At1g27530 (Ubiquitin-fold modifier-conjugating enzyme 1) in Arabidopsis thaliana [Q9SXC8]

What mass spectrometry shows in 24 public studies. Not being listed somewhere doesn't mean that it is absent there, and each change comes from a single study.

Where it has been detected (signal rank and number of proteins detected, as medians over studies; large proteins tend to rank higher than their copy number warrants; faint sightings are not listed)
seed	#1600 of 7800 (1 study)
dry seed	#1000 of 2800 (1 study)
root	#1600 of 6600 (5 studies, 1400 to 5400)
cultured cells	#2100 of 4700 (2 studies, 1700 to 2400)
shoot	#2200 of 5300 (2 studies, 2000 to 2400)
seedling	#2200 of 5000 (9 studies, middle half 2000 to 2300)
leaf	#1900 of 2800 (1 study)
leaf epidermis (Arabidopsis thaliana with Fusarium graminearum)	#2200 of 3600 (1 study)
whole plant	#2700 of 4900 (3 studies, 1100 to 2800)
mature pollen	#2500 of 3700 (1 study)

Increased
Arabidopsis thaliana cell suspension cultures | light-grown vs dark-grown | 1.8x (n=4)

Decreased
whole seedlings of Arabidopsis thaliana Col-0 grown 3 days in the dark | 72 h white light vs 0 h (etiolated) | 2.6x (n=3)
whole seedlings of Arabidopsis thaliana Col-0 grown 3 days in the dark | 96 h white light vs 0 h (etiolated) | 2.7x (n=3)
Arabidopsis thaliana Col-0 plants | carbon starvation vs control with carbon | 2x (n=4)
Arabidopsis thaliana plants | carbon starvation vs control with carbon, in atg5 knockout | 2x (n=4)
Arabidopsis thaliana plants | carbon starvation vs control with carbon, in atg8 nine-gene mutant | 1.8x (n=4)